== valS Valine--tRNA ligase, Helicobacter pylori ==

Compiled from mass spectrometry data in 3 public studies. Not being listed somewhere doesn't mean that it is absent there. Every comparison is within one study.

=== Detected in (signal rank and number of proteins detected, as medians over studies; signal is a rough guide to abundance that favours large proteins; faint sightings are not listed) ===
  cultured cells: no. 420 of 1100 (3 studies, 340 to 690)

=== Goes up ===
  trypsin shaving vs no trypsin, 10 min, unfixed cells — shaving supernatant of live Helicobacter pylori strain J99 cells — 1.8x (n=4)
  trypsin shaving vs no trypsin, 20 min, unfixed cells — shaving supernatant of live Helicobacter pylori strain J99 cells — 2.3x (n=4)
  trypsin shaving vs no trypsin, 30 min, unfixed cells — shaving supernatant of live Helicobacter pylori strain J99 cells — 2.5x (n=4)